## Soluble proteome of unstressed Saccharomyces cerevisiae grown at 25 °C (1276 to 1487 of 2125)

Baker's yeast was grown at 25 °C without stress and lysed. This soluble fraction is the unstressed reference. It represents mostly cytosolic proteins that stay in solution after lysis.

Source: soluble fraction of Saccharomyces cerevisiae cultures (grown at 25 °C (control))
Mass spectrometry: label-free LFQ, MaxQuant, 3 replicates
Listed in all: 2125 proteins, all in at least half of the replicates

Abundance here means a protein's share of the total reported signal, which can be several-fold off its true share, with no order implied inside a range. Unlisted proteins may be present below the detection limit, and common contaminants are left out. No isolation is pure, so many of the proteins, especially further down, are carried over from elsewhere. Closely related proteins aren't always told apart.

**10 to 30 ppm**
ABD1 (mRNA cap guanine-N(7) methyltransferase); annotated in: nucleus
ADD66 (Proteasome assembly chaperone 2); annotated in: cytoplasm
ADH5 (Alcohol dehydrogenase 5); annotated in: cytoplasm
AGE2 (ADP-ribosylation factor GTPase-activating protein effector protein 2); annotated in: cytoplasm and Golgi
AHA1 (Hsp90 co-chaperone AHA1); annotated in: cytoplasm
AIM21 (Altered inheritance of mitochondria protein 21); annotated in: cytoplasm and cytoskeleton
AIM6 (Altered inheritance of mitochondria protein 6)
ANB1 (Eukaryotic translation initiation factor 5A-2); annotated in: cytoplasm
APL4 (AP-1 complex subunit gamma-1); annotated in: cytoplasm and Golgi
APL5 (AP-3 complex subunit delta); annotated in: Golgi and cytoplasmic vesicle
APM3 (AP-3 complex subunit mu); annotated in: Golgi and cytoplasmic vesicle membrane
APS3 (AP-3 complex subunit sigma); annotated in: Golgi and cytoplasmic vesicle membrane
APT2 (Adenine phosphoribosyltransferase 2); annotated in: cytoplasm
ARC18 (Actin-related protein 2/3 complex subunit 3); annotated in: cytoplasm and cytoskeleton
ARG1 (Argininosuccinate synthase); annotated in: cytoplasm
ARL1 (ADP-ribosylation factor-like protein 1); annotated in: Golgi
ARO10 (Transaminated amino acid decarboxylase); annotated in: cytoplasm
ATG42 (Vacuolar serine-type carboxypeptidase ATG42); annotated in: vacuole
ATP11 (Protein ATP11, mitochondrial); annotated in: mitochondrion
BNA6 (Nicotinate-nucleotide pyrophosphorylase [carboxylating]); annotated in: cytoplasm and nucleus
BRR2 (Pre-mRNA-splicing helicase BRR2); annotated in: nucleus
BUD3 (Bud site selection protein 3)
BUD6 (Bud site selection protein 6)
CAC2 (Chromatin assembly factor 1 subunit B); annotated in: nucleus
CBC2 (Nuclear cap-binding protein subunit 2); annotated in: nucleus and cytoplasm
CCA1 (CCA tRNA nucleotidyltransferase, mitochondrial); annotated in: mitochondrion and cytoplasm
CCE1 (Cruciform cutting endonuclease 1, mitochondrial); annotated in: mitochondrion
CDC21 (Thymidylate synthase); annotated in: nucleus
CDC8 (Thymidylate kinase)
CFD1 (Cytosolic Fe-S cluster assembly factor CFD1); annotated in: cytoplasm
CIR1 (Probable electron transfer flavoprotein subunit beta); annotated in: mitochondrion
CKI1 (Choline kinase); annotated in: cytoplasm
CMS1 (Protein CMS1); annotated in: nucleus
COX6 (Cytochrome c oxidase subunit 6, mitochondrial); annotated in: mitochondrion
DBP10 (ATP-dependent RNA helicase DBP10); annotated in: nucleus and nucleolus
DBP7 (ATP-dependent RNA helicase DBP7); annotated in: nucleus and nucleolus
DCP1 (mRNA-decapping enzyme subunit 1); annotated in: cytoplasm and p-body
DCW1 (Mannan endo-1,6-alpha-mannosidase DCW1); annotated in: cell membrane
DJP1 (DnaJ-like protein 1); annotated in: cytoplasm
DOG2/DOG1 (2-deoxyglucose-6-phosphate phosphatase 2)
DOM34 (Protein DOM34); annotated in: cytoplasm
DOS2 (Protein DOS2)
DPB4 (DNA polymerase epsilon subunit D); annotated in: nucleus
DPH6 (Diphthine--ammonia ligase); annotated in: cytoplasm
DRN1 (CWF19-like protein DRN1); annotated in: nucleus and cytoplasm
ECM1 (Shuttling pre-60S factor ECM1); annotated in: nucleus and nucleolus
ECT1 (Ethanolamine-phosphate cytidylyltransferase); annotated in: cytoplasm and nucleus
EGH1 (Ergosteryl-beta-glucosidase); annotated in: cytoplasm and cytosol
ENT5 (Epsin-5); annotated in: cytoplasm and endosome membrane
ERG9 (Squalene synthase ERG9); annotated in: endoplasmic reticulum and microsome
FAP7 (Adenylate kinase isoenzyme 6 homolog FAP7); annotated in: cytoplasm and nucleus
FCF2 (rRNA-processing protein FCF2); annotated in: nucleus and nucleolus
FIG4 (Polyphosphoinositide phosphatase); annotated in: vacuole
FIP1 (Pre-mRNA polyadenylation factor FIP1); annotated in: nucleus
FMS1 (Polyamine oxidase FMS1)
FRA1 (Putative Xaa-Pro aminopeptidase FRA1); annotated in: cytoplasm
FUN30 (ATP-dependent helicase FUN30); annotated in: nucleus and chromosome
GAD1 (Glutamate decarboxylase)
GAL83 (SNF1 protein kinase subunit beta-3); annotated in: cytoplasm and nucleus
GIM4 (Prefoldin subunit 2); annotated in: cytoplasm
GOR1 (Glyoxylate reductase 1); annotated in: cytoplasm and nucleus
GTR2 (GTP-binding protein GTR2); annotated in: vacuole
GTS1 (Protein GTS1); annotated in: nucleus
HEF3 (Elongation factor 3B); annotated in: cytoplasm
HEM4 (Uroporphyrinogen-III synthase)
HNT2 (Bis(5'-adenosyl)-triphosphatase); annotated in: cytoplasm and nucleus
HRB1 (Serine/arginine (SR)-type shuttling mRNA binding protein HRB1); annotated in: cytoplasm and nucleus
HSP42 (Heat shock protein 42)
IML2 (Inclusion body clearance protein IML2); annotated in: cytoplasm and nucleus
IOC2 (ISWI one complex protein 2); annotated in: nucleus
IXR1 (Intrastrand cross-link recognition protein); annotated in: nucleus
JSN1 (Protein JSN1)
KAP114 (Importin subunit beta-5); annotated in: cytoplasm and nucleus
KAP122 (Importin beta-like protein KAP122); annotated in: nucleus
KEL1 (Kelch repeat-containing protein 1)
KTI12 (Protein KTI12); annotated in: cytoplasm and nucleus
LSM12 (Protein LSM12); annotated in: cytoplasm and nucleus
LSM5 (LSM complex subunit LSM5); annotated in: nucleus and nucleolus
MAK16 (Protein MAK16); annotated in: nucleus
MCM6 (DNA replication licensing factor MCM6); annotated in: nucleus
MCM7 (DNA replication licensing factor MCM7); annotated in: cytoplasm and nucleus
MDG1 (Signal transduction protein MDG1); annotated in: cell membrane
MDH2 (Malate dehydrogenase, cytoplasmic); annotated in: cytoplasm
MDM20 (N-terminal acetyltransferase B complex subunit MDM20); annotated in: cytoplasm
MED2 (Mediator of RNA polymerase II transcription subunit 2); annotated in: nucleus
MET12 (Methylenetetrahydrofolate reductase 1)
MHP1 (MAP-homologous protein 1); annotated in: cytoplasm and cytoskeleton
MNN5 (Alpha-1,2-mannosyltransferase MNN5); annotated in: Golgi
MRPL1 (Large ribosomal subunit protein uL1m); annotated in: mitochondrion
MRPL13 (Large ribosomal subunit protein mL50); annotated in: mitochondrion
MRS6 (Rab proteins geranylgeranyltransferase component A)
MSH6 (DNA mismatch repair protein MSH6); annotated in: nucleus
MVP1 (Sorting nexin MVP1); annotated in: cytoplasm and endosome membrane
NET1 (Nucleolar protein NET1); annotated in: nucleus and nucleolus
NMA1 (Nicotinamide/nicotinic acid mononucleotide adenylyltransferase 1); annotated in: cytoplasm and nucleus
NOC2 (Nucleolar complex protein 2); annotated in: nucleus and nucleolus
NOP15 (Ribosome biogenesis protein 15); annotated in: cytoplasm and nucleus
NOP53 (Ribosome biogenesis protein NOP53); annotated in: nucleus and nucleolus
NUP1 (Nucleoporin NUP1); annotated in: nucleus and nuclear pore complex
NUP85 (Nucleoporin NUP85); annotated in: nucleus and nuclear pore complex
OLE1 (Acyl-CoA desaturase 1); annotated in: endoplasmic reticulum
PAL1 (Protein PAL1); annotated in: cell membrane
PAP1 (Poly(A) polymerase); annotated in: nucleus
PBP1 (PAB1-binding protein 1); annotated in: cytoplasm and nucleus
PBY1 (Probable tubulin--tyrosine ligase PBY1); annotated in: cytoplasm and p-body
PCC1 (EKC/KEOPS complex subunit PCC1); annotated in: nucleus and chromosome
PDE2 (3',5'-cyclic-nucleotide phosphodiesterase 2)
PDX3 (Pyridoxamine 5'-phosphate oxidase); annotated in: mitochondrion
PEX29 (Peroxisomal membrane protein PEX29); annotated in: peroxisome
PGA3 (Plasma membrane-associated coenzyme Q6 reductase PGA3); annotated in: cell membrane and endoplasmic reticulum
PHO81 (Phosphate system positive regulatory protein PHO81); annotated in: cytoplasm and nucleus
PIR1 (Cell wall mannoprotein PIR1); annotated in: secreted and cell wall
PLP2 (Phosducin-like protein 2); annotated in: cytoplasm
PNO1 (Pre-rRNA-processing protein PNO1); annotated in: cytoplasm and nucleus
POC4 (Proteasome chaperone 4); annotated in: cytoplasm
POL1 (DNA polymerase alpha catalytic subunit A); annotated in: nucleus
POL12 (DNA polymerase alpha subunit B); annotated in: nucleus
POL31 (DNA polymerase delta small subunit); annotated in: nucleus
POP8 (Ribonucleases P/MRP protein subunit POP8); annotated in: nucleus
PPM1 (Leucine carboxyl methyltransferase 1)
PPM2 (tRNA wybutosine-synthesizing protein 4); annotated in: cytoplasm and mitochondrion
PRB1 (Cerevisin); annotated in: vacuole
PRX1 (Peroxiredoxin PRX1, mitochondrial); annotated in: mitochondrion
PSP1 (Protein PSP1); annotated in: cytoplasm and mitochondrion
PSP2 (Protein PSP2); annotated in: cytoplasm and p-body
PSY2 (Serine/threonine-protein phosphatase 4 regulatory subunit 3); annotated in: nucleus
PSY4 (Serine/threonine-protein phosphatase 4 regulatory subunit 2); annotated in: nucleus
PTC7 (Protein phosphatase 2C homolog 7, mitochondrial); annotated in: mitochondrion
PTI1 (Protein PTI1); annotated in: nucleus
PUF3 (mRNA-binding protein PUF3); annotated in: mitochondrion and cytoplasm
RAD27 (Flap endonuclease 1); annotated in: nucleus and nucleolus
RAT1 (5'-3' exoribonuclease 2); annotated in: nucleus
REI1 (Cytoplasmic 60S subunit biogenesis factor REI1); annotated in: cytoplasm
RET3 (Coatomer subunit zeta); annotated in: cytoplasm and Golgi
RFC3 (Replication factor C subunit 3); annotated in: nucleus
RFC5 (Replication factor C subunit 5); annotated in: nucleus
RFS1 (Protein RFS1); annotated in: cytoplasm and membrane raft
RIM20 (pH-response regulator protein palA/RIM20); annotated in: cytoplasm and nucleus
RKM1 (Ribosomal lysine N-methyltransferase 1); annotated in: cytoplasm and nucleus
RKM4 (Ribosomal lysine N-methyltransferase 4); annotated in: nucleus
RLP24 (Ribosome biogenesis protein RLP24); annotated in: cytoplasm and nucleus
RLP7 (Ribosome biogenesis protein RLP7); annotated in: nucleus and nucleolus
ROK1 (ATP-dependent RNA helicase ROK1); annotated in: nucleus and nucleolus
RPC31 (DNA-directed RNA polymerase III subunit RPC7); annotated in: nucleus
RPC34 (DNA-directed RNA polymerase III subunit RPC6); annotated in: nucleus
RPF1 (Ribosome production factor 1); annotated in: nucleus and nucleolus
RPL24B (Large ribosomal subunit protein eL24B); annotated in: cytoplasm
RPN14 (26S proteasome regulatory subunit RPN14); annotated in: cytoplasm and nucleus
RPN7 (26S proteasome regulatory subunit RPN7); annotated in: nucleus
RRP9 (Ribosomal RNA-processing protein 9); annotated in: nucleus and nucleolus
RSC3 (Chromatin structure-remodeling complex protein RSC3); annotated in: nucleus
RSC9 (Chromatin structure-remodeling complex subunit RSC9); annotated in: nucleus
RTC3 (Restriction of telomere capping protein 3); annotated in: cytoplasm and nucleus
RUP1 (UBA domain-containing protein RUP1); annotated in: cytoplasm and nucleus
SEG1 (Eisosome protein SEG1); annotated in: cell membrane
SER3 (D-3-phosphoglycerate dehydrogenase 1)
SGM1 (Protein SGM1); annotated in: Golgi
SIL1 (Nucleotide exchange factor SIL1); annotated in: endoplasmic reticulum
SKN7 (Transcription factor SKN7); annotated in: nucleus
SMB1 (Small nuclear ribonucleoprotein-associated protein B); annotated in: nucleus and cytoplasm
SMC1 (Structural maintenance of chromosomes protein 1); annotated in: nucleus and chromosome
SMC4 (Structural maintenance of chromosomes protein 4); annotated in: nucleus and cytoplasm
SMI1 (Cell wall assembly regulator SMI1); annotated in: nucleus
SMY2 (Protein SMY2); annotated in: cytoplasm
SPO14 (Phospholipase D1)
SQS1 (Protein SQS1); annotated in: cytoplasm and nucleus
SRB2 (Mediator of RNA polymerase II transcription subunit 20); annotated in: nucleus
SSP120 (Protein SSP120)
STE12 (Protein STE12); annotated in: nucleus
SUA7 (Transcription initiation factor IIB); annotated in: nucleus
SUC2 (Invertase 2); annotated in: cytoplasm and secreted
SVL3 (Styryl dye vacuolar localization protein 3); annotated in: cytoplasm and bud
SWI3 (SWI/SNF complex subunit SWI3); annotated in: nucleus
TAF3 (Transcription initiation factor TFIID subunit 3); annotated in: nucleus
TBF1 (Protein TBF1); annotated in: nucleus and chromosome
TCB3 (Tricalbin-3); annotated in: cell membrane and endoplasmic reticulum
TFA1 (Transcription initiation factor IIE subunit alpha); annotated in: nucleus
TFB6 (General transcription and DNA repair factor IIH subunit TFB6); annotated in: cytoplasm and nucleus
TMA22 (Translation machinery-associated protein 22); annotated in: cytoplasm
TOM40 (Mitochondrial import receptor subunit TOM40); annotated in: mitochondrion
TRL1 (tRNA ligase)
TRM10 (tRNA (guanine(9)-N1)-methyltransferase); annotated in: cytoplasm and nucleus
TRZ1 (Ribonuclease Z); annotated in: cytoplasm and nucleus
TUB4 (Tubulin gamma chain); annotated in: cytoplasm and cytoskeleton
UBP12 (Ubiquitin carboxyl-terminal hydrolase 12)
UBX4 (UBX domain-containing protein 4); annotated in: nucleus and cytoplasm
UFD1 (Ubiquitin fusion degradation protein 1)
VPS13 (Intermembrane lipid transfer protein VPS13); annotated in: endosome membrane and mitochondrion
VPS21 (Vacuolar protein sorting-associated protein 21); annotated in: endosome membrane and mitochondrion
VTC4 (Vacuolar transporter chaperone complex subunit 4); annotated in: vacuole and cytoplasm
XKS1 (Xylulose kinase); annotated in: cytoplasm
YBL055C (Deoxyribonuclease Tat-D); annotated in: cytoplasm
YBR242W (5'-deoxynucleotidase YBR242W)
YCR090C (UPF0587 protein YCR090C)
YDR061W (Uncharacterized ABC transporter ATP-binding protein YDR061W); annotated in: mitochondrion
YFH1 (Frataxin homolog, mitochondrial); annotated in: mitochondrion
YFH7 (ATP-dependent kinase YFH7)
YFR018C (Uncharacterized protein YFR018C)
YJL218W (Putative acetyltransferase YJL218W)
YLR287C (Uncharacterized protein YLR287C); annotated in: cytoplasm
YLR419W (Putative ATP-dependent RNA helicase YLR419W); annotated in: cytoplasm
YMR178W (Uncharacterized protein YMR178W)
YMR196W (Uncharacterized protein YMR196W)
YNL040W (Putative alanyl-tRNA editing protein alaX)
YNR021W (UPF0674 endoplasmic reticulum membrane protein YNR021W); annotated in: endoplasmic reticulum
YOR111W (dTTP/UTP pyrophosphatase); annotated in: cytoplasm
YPK3 (Serine/threonine-protein kinase YPK3); annotated in: cytoplasm
YPR148C (Uncharacterized protein YPR148C); annotated in: cytoplasm
YPT7 (Ypt/Rab-type GTPase YPT7); annotated in: late endosome and vacuole
YTA7 (ATPase histone chaperone YTA7); annotated in: chromosome and centromere
YTM1 (Ribosome biogenesis protein YTM1); annotated in: nucleus and nucleolus
ZNG1 (Zinc-regulated GTPase metalloprotein activator 1)